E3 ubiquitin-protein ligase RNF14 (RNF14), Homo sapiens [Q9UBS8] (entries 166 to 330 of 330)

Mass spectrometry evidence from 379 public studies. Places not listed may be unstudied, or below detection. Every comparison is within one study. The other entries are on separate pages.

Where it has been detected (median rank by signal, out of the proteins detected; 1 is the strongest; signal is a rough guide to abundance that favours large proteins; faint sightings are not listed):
  mammary xenograft tumor (Homo sapiens with Mus musculus)  no. 4400 of 8100 (1 study)
  HPNE cells  no. 3400 of 4900 (1 study)
  NCI-H1568 cells  no. 4100 of 7200 (1 study)
  U-87 MG cells  no. 4400 of 7900 (2 studies, 4200 to 4600)
  umbilical vein endothelial cells  no. 4000 of 6500 (1 study)
  293T cells  no. 4300 of 7600 (1 study)
  prostate cancer cells  no. 4800 of 9600 (1 study)
  BE(2)-C cells  no. 4200 of 7400 (1 study)
  HCT116 cells  no. 4300 of 7600 (10 studies, middle half 3300 to 4700)
  AGS cells  no. 3600 of 5300 (3 studies, 3500 to 5400)
  Huh7 cells  no. 4900 of 9800 (3 studies, 4600 to 5700)
  iPSC-derived retinal pigment epithelium  no. 4300 of 7600 (1 study)
  iPSC-derived macrophages  no. 4200 of 7200 (2 studies, 2700 to 5700)
  HFFF2 cells (Homo sapiens with Human betaherpesvirus 5)  no. 4100 of 6800 (1 study)
  SK-N-BE(2) cells  no. 4300 of 7600 (1 study)
  293T cells (Homo sapiens with Severe acute respiratory syndrome coronavirus 2)  no. 4300 of 7600 (1 study)
  fibroblasts (Homo sapiens with human cytomegalovirus)  no. 4100 of 6600 (1 study)
  lung  no. 4900 of 9800 (2 studies, 3900 to 6000)
  Jurkat cells  no. 4300 of 7500 (6 studies, 3700 to 4800)
  SW480 cells  no. 4200 of 7200 (4 studies, 2700 to 5400)
  breast tumor  no. 3800 of 5800 (2 studies, 3300 to 4300)
  A375R cells  no. 3800 of 5600 (1 study)
  THP-1 cells  no. 3800 of 5700 (4 studies, 2600 to 4200)
  NCI-H2030 cells  no. 4000 of 6200 (1 study)
  MEG-01 cells  no. 4300 of 7400 (1 study)
  T-REx-293 cells  no. 4800 of 8900 (1 study)
  RKO cells  no. 4300 of 7300 (3 studies, 4200 to 4700)
  renal proximal tubular epithelial cells  no. 4400 of 7500 (1 study)
  trophectoderm-like cells  no. 4700 of 8600 (1 study)
  NCI-H660 cells  no. 4900 of 9500 (1 study)
  KBM-7 cells  no. 4400 of 7500 (1 study)
  KM12L4a cells  no. 3800 of 5600 (1 study)
  Panc 10.05 cells  no. 3800 of 5500 (1 study)
  HAP1 cells  no. 4300 of 7100 (9 studies, middle half 3500 to 4400)
  iPSC-derived astrocytes  no. 4300 of 6900 (2 studies, 3900 to 4600)
  1BR3-hTERT cells  no. 4400 of 7400 (1 study)
  NCI-H1975 cells  no. 4600 of 7900 (1 study)
  breast  no. 4400 of 7300 (1 study)
  T-ALL cells  no. 4500 of 7500 (1 study)
  renal proximal tubular epithelial cells (Homo sapiens with BK polyomavirus)  no. 4500 of 7500 (1 study)
  U2OS cells  no. 4500 of 7600 (5 studies, 4000 to 5200)
  HT-29 cells  no. 5000 of 9100 (3 studies, 4500 to 5900)
  HUVEC-CS cells  no. 4000 of 5900 (1 study)
  AML cells  no. 3900 of 5700 (1 study)
  LS1034 cells  no. 4600 of 7900 (1 study)
  IMR-90 cells  no. 4500 of 7500 (1 study)
  lung tumor  no. 4300 of 6600 (2 studies, 4000 to 4500)
  placenta barrier model  no. 4400 of 7000 (1 study)
  pancreatic tumor  no. 4800 of 8200 (2 studies, 4100 to 5500)
  H441 cells  no. 4700 of 7700 (2 studies, 4300 to 5100)
  Merkel cell carcinoma xenograft tumor (Homo sapiens with Mus musculus)  no. 5500 of 11000 (1 study)
  embryoid bodies  no. 4500 of 7200 (1 study)
  ovarian tumor  no. 5000 of 8900 (1 study)
  DLD-1 cells  no. 5100 of 9300 (2 studies, 4700 to 5500)
  endothelial colony forming cells  no. 4900 of 8300 (1 study)
  exocrine pancreas  no. 4400 of 6700 (1 study)
  SaOS-2 cells  no. 4500 of 7000 (1 study)
  colon organoids  no. 4500 of 6800 (1 study)
  skin organoid epidermis  no. 4500 of 7100 (1 study)
  patient-derived tumoroids  no. 4400 of 6600 (1 study)
  HFFF-TERT fibroblasts (Homo sapiens with human cytomegalovirus)  no. 4700 of 7300 (1 study)
  liver sinusoidal endothelial cells  no. 4500 of 6800 (1 study)
  SH-SY5Y cells  no. 4900 of 8000 (8 studies, middle half 4400 to 5500)
  SW1463 cells  no. 5100 of 8600 (1 study)
  PSN1 cells  no. 5300 of 8900 (1 study)
  fibroblasts (Homo sapiens with Human betaherpesvirus 5)  no. 4600 of 6900 (1 study)
  Huh7 cells (Homo sapiens with Severe acute respiratory syndrome coronavirus 2)  no. 4900 of 7600 (1 study)
  MDA-MB-468 cells  no. 4700 of 6700 (3 studies, 3100 to 4900)
  SW620 cells  no. 4800 of 7200 (2 studies, 4500 to 5200)
  liver metastasis  no. 4800 of 7000 (1 study)
  pancreatic neuroendocrine neoplasm  no. 4800 of 7000 (1 study)
  U937 cells  no. 4900 of 7300 (1 study)
  retinal pigment epithelium  no. 4900 of 7100 (1 study)
  induced pluripotent stem cells  no. 5400 of 8400 (2 studies, 4600 to 6200)
  OV81.2 cells  no. 5000 of 7200 (1 study)
  HMC3 cells  no. 5300 of 8200 (1 study)
  Ewing sarcoma cells  no. 5100 of 7300 (1 study)
  A431 cells  no. 5300 of 7900 (1 study)
  RC-K8 cells  no. 5300 of 7800 (1 study)
  NB1 cells  no. 5400 of 8300 (2 studies, 4600 to 6300)
  iPSC-derived neuronal cells  no. 5200 of 7600 (1 study)
  LS180 cells  no. 6300 of 11000 (1 study)
  embryonic stem cells  no. 6000 of 9300 (2 studies, 5500 to 6500)
  mobilized peripheral blood CD34+ cells  no. 5800 of 8300 (1 study)

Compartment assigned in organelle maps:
  cytosol  U2OS cells, Flp-In 293 cells, HEK293 cells, iPSC-CMs, A549 cells

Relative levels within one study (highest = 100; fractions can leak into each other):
  pleura cancer cell lines 100, skin cancer cell lines 89, kidney cancer cell lines 88, prostate cancer cell lines 72, down to esophagus cancer cell lines 29
  SK-BR-3 cells 100, BT-549 cells 61, HCC1954 cells 57, HCC1569 cells 54, down to HCC70 cells 40
  MDA-MB-157 cells 100, T47D cells 87, HCC38 cells 67, HCC1143 cells 67, down to HCC1419 cells 45
  HCC2157 cells 100, BT-549 cells 78, MDA-MB-231 cells 74, MDA-MB-453 cells 59, down to SUM185PE cells 48
  foreskin fibroblasts 100, embryoid bodies 45, induced pluripotent stem cells 45
  foreskin fibroblasts 100, embryoid bodies 50, embryonic stem cells 46
  foreskin fibroblasts 100, embryoid bodies 54, embryonic stem cells 44
  SK-MEL-1 cells 100, SH-4 cells 69, SK-MEL-3 cells 51, G-361 cells 37, down to RPMI-7951 cells 18
  MOLT-13 cells 100, MN-60 cells 88, DND-41 cells 87, COG-LL-394h cells 82, down to Kasumi-9 cells 29
  SK-MEL-2 cells 100, SK-MEL-147 cells 76, LPS141 cells 70, BLM cells 67, down to A431 cells 33
  MIA PaCa-2 cells 100, PANC-1 cells 69, HPAC cells 64, AsPC-1 cells 62, down to Panc 10.05 cells 50
  GAMG cells 100, A549 cells 65, LNCaP cells 34, MCF7 cells 32, down to HepG2 cells 5

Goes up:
  22Rv1 prostate cancer cells vs benign RWPE-1 cells, both in MEM [human 22Rv1 prostate cancer cells vs human RWPE-1 benign prostate epithelial cells]: 2.3-fold (n=3)
  BT-549 triple-negative breast cancer cells vs non-tumorigenic MCF-10A cells [human BT-549 breast cancer cells vs human MCF-10A breast epithelial cells]: 1.6-fold (n=9)
  SARS-CoV-2 infection (24 h) vs mock [human Calu-3 cells]: 1.4-fold (n=3)
  conversion into adipocyte-like cells vs non-converted fibroblasts [normal human dermal fibroblasts cultured in vitro]: 3.3-fold (n=6)
  rosiglitazone vs solvent control [adipocytes differentiated in culture from stromal vascular fraction cells of human subcutaneous adipose tissue]: 2-fold (n=7)
  gefitinib-resistant HCC827/GR vs parental HCC827 [human HCC827 lung adenocarcinoma cells]: 2.1-fold (n=3)
  E326K GCase overexpression vs empty vector [human Flp-In T-REx HEK293 cells inducibly expressing V5-FLAG-tagged GCase or empty vector]: 1.6-fold (n=2)
  L444P GCase overexpression vs empty vector [human Flp-In T-REx HEK293 cells inducibly expressing V5-FLAG-tagged GCase or empty vector]: 1.7-fold (n=2)
  chronic heat stress 39 °C for 1 day vs 37 °C, wild type [human HEK293T cells]: 1.6-fold (n=3)
  ionizing radiation-induced senescence vs proliferating cells [human hTERT RPE-1 retinal pigment epithelial cells]: 1.9-fold (n=4)
  day 60 vs day 5 of maturation, cTnC D65A mutant [human iPSC-derived cardiomyocytes]: 5.4-fold (n=3)
  day 17 of differentiation vs day 0 [human induced pluripotent stem cells differentiated into keratinocytes in culture]: 2.4-fold (n=5)
  day 21 of differentiation vs day 0 iPSCs [human Ff-I01 iPSCs differentiated into hepatocyte-like cells in 2D culture]: 1.5-fold (n=3)
  LNCaP prostate cancer cells vs benign RWPE-1 cells, both in MEM [human LNCaP prostate cancer cells vs human RWPE-1 benign prostate epithelial cells]: 3.1-fold (n=3)
  TGF-β1 (10 days) vs untreated [human MCF10A cells]: 1.5-fold (n=2)
  palbociclib (7 days) vs DMSO, in serum-containing medium [human MDA-MB-231 breast cancer cells]: 1.8-fold (n=2)
  palbociclib (7 days) vs DMSO, serum-free medium for the last 24 h [human MDA-MB-231 breast cancer cells]: 1.7-fold (n=3)
  JPH203 plus MK-2206 vs JPH203 alone [human MIA PaCa-2 pancreatic cancer cells]: 1.5-fold (n=3)
  PC3 prostate cancer cells vs benign RWPE-1 cells, both in MEM [human PC3 prostate cancer cells vs human RWPE-1 benign prostate epithelial cells]: 2.4-fold (n=3)
  doxycycline-induced EWSR1-FLI1 knockdown vs untreated [human RD-ES Ewing sarcoma cells with doxycycline-inducible EWSR1-FLI1 shRNA]: 1.7-fold (n=3)
  periprosthetic joint infection vs non-infectious arthroplasty failure [sonicate fluid from arthroplasty components removed at revision surgery from people]: 3.2-fold (n=24)
  tRNALeu(TAA) transfection vs no tRNA, both with 100 nM camptothecin [human TOV-112D ovarian cancer cells treated with transfection reagent]: 1.8-fold (n=3)

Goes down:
  CR-1-31-B (10 nM, 36 h) vs DMSO [human A375 melanoma cells]: 1.6-fold (n=4)
  ancestral SARS-CoV-2 (7 days) vs UV-inactivated ancestral virus [human Calu-3 lung adenocarcinoma cells]: 1.3-fold (n=3)
  ancestral SARS-CoV-2 (7 days) vs not infected [human Calu-3 lung adenocarcinoma cells]: 1.3-fold (n=3)
  alpha variant SARS-CoV-2 (7 days) vs not infected [human Calu-3 lung adenocarcinoma cells]: 1.5-fold (n=3)
  BI03058451 (1 µM, 24 h) vs DMSO [human HEK293 cells]: 2.8-fold (n=3)
  CC-885 (1 µM, 24 h) vs DMSO [human HEK293 cells]: 3-fold (n=3)
  hypoxia (1% O2, 1 week) vs normoxia (21% O2) [human HEK293 wild-type cells]: 3.2-fold (n=3)
  chronic heat stress 39 °C for 1 day vs 37 °C, Hsp90α knockout [human HEK293T cells]: 1.6-fold (n=3)
  chronic heat stress 39 °C for 4 days vs 37 °C, Hsp90β knockout [human HEK293T cells]: 1.5-fold (n=3)
  iPSC 201B7 vs parental dermal fibroblasts [human induced pluripotent stem cells 201B7 vs human dermal fibroblasts HDF1388 in culture]: 4-fold (n=3)
  day 7 of differentiation vs day 0 iPSCs [human Ff-I01 iPSCs differentiated into hepatocyte-like cells in 2D culture]: 1.6-fold (n=3)
  day 9 of differentiation vs day 0 iPSCs [human Ff-I01 iPSCs differentiated into hepatocyte-like cells in 2D culture]: 1.7-fold (n=3)
  day 11 of differentiation vs day 0 iPSCs [human Ff-I01 iPSCs differentiated into hepatocyte-like cells in 2D culture]: 1.4-fold (n=3)
  chronic BRAF-inhibitor resistant vs parental, both DMSO-treated [human K029A melanoma cells]: 1.4-fold (n=3)
  Melbourne Medium vs conventional DMEM, both in 2D culture [human MCF-7 breast cancer cells]: 1.6-fold (n=4)
  Melbourne Medium vs conventional DMEM, both in 2D culture [human MDA-MB-231 breast cancer cells]: 1.6-fold (n=4)
  JPH203 vs untreated [human MIA PaCa-2 pancreatic cancer cells]: 1.5-fold (n=3)
  E14 (1 µM, 18 h) vs DMSO [human MM.1S multiple myeloma cells]: 10-fold (n=4)
  IGF1 supplementation vs none, day 5 of differentiation [primary human myotubes differentiated in culture from skeletal muscle myoblasts in serum-free medium]: 1.5-fold (n=4)
  IGF1 supplementation vs none, day 7 of differentiation [primary human myotubes differentiated in culture from skeletal muscle myoblasts in serum-free medium]: 1.6-fold (n=4)
  IGF1 supplementation vs none, day 8 of differentiation [primary human myotubes differentiated in culture from skeletal muscle myoblasts in serum-free medium]: 1.7-fold (n=4)
  IGF1 supplementation vs none, day 10 of differentiation [primary human myotubes differentiated in culture from skeletal muscle myoblasts in serum-free medium]: 1.8-fold (n=4)
  wheldone (1 µM, 24 h) vs DMSO [human OV81.2 ovarian cancer cells]: 1.6-fold (n=3)
  PRLX-93936 (500 nM, 10 h) vs DMSO [human PANC-1 pancreatic cancer cells]: 1.6-fold (n=3)
  500 nM brequinar (7 days) vs DMSO [human PaTu-8902 pancreatic cancer cells]: 1.5-fold (n=3)
  10 µM TBBPA vs DMSO (8 days) [in vitro differentiated human SGBS adipocytes]: 1.6-fold (n=4)
  differentiated vs undifferentiated, wild type [human SH-SY5Y neuroblastoma cells]: 1.7-fold (n=3)
  retinoic acid in 10% FBS for 6 days vs undifferentiated [human SH-SY5Y neuroblastoma cells]: 1.8-fold (n=3)
  retinoic acid then retinoic acid plus TPA in 10% FBS for 6 days vs undifferentiated [human SH-SY5Y neuroblastoma cells]: 2.5-fold (n=3)
  retinoic acid then retinoic acid plus TPA in 3% FBS for 6 days vs undifferentiated [human SH-SY5Y neuroblastoma cells]: 1.9-fold (n=3)
  SW620 vs SW480 cells [human SW620 colorectal adenocarcinoma cells vs human SW480 colorectal adenocarcinoma cells]: 1.4-fold (n=3)
  temozolomide for 3 days vs untreated [human U251 glioblastoma cells under continuous temozolomide treatment]: 1.7-fold (n=5)
  temozolomide for 6 days vs untreated [human U251 glioblastoma cells under continuous temozolomide treatment]: 2.3-fold (n=5)

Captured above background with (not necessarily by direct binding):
  FLAG-USP19 pull-down vs FLAG-MXRA8 pull-down [anti-FLAG pull-downs from human HEK293T cells]: 3.1-fold (n=4)

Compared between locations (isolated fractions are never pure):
  nucleus vs cytosol, resting cells [Homo sapiens CD4+ T cells]: 3-fold lower (n=3)
  membrane/organelle fraction vs cytosol, resting cells [Homo sapiens CD4+ T cells]: 3.6-fold lower (n=3)
  fibroblasts vs iPSCs [Homo sapiens]: 2.3-fold higher (n=3)
  foreskin fibroblasts vs H9 embryonic stem cells [Homo sapiens]: 2.2-fold higher (n=3)
  foreskin fibroblasts vs HS980 embryonic stem cells [Homo sapiens]: 2.3-fold higher (n=3)
  nuclear fraction vs cytoplasmic fraction [Homo sapiens HEK293F cells]: 4-fold lower (n=4)
  microsomes vs cell lysate [human HEK293T cells expressing cleavable epitope-tagged REEP5]: 2.1-fold lower (n=3)
  microsomes vs cell lysate [human HEK293T cells expressing cleavable epitope-tagged SEC61b]: 1.4-fold lower (n=3)

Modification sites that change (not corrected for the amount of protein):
  S348 phosphorylation (Q9UBS8): 10% serum (10 min) vs untreated [human cardiac myocytes (HCM) in culture]: 2.2-fold lower (n=4)
  S451 phosphorylation (Q9UBS8): 30 min anti-IgM stimulation vs unstimulated, both with DMSO solvent [human BL-2 Burkitt lymphoma cells]: 2-fold higher (n=2)
  T165 phosphorylation (Q9UBS8): DYRK1A(WT)-SFB overexpression vs parental [human RPE-1 retinal pigment epithelial cells]: 3.3-fold higher (n=4)
  T165 phosphorylation (Q9UBS8): kinase-dead DYRK1A(K188R)-SFB vs wild-type DYRK1A-SFB overexpression [human RPE-1 retinal pigment epithelial cells]: 2.9-fold lower (n=4)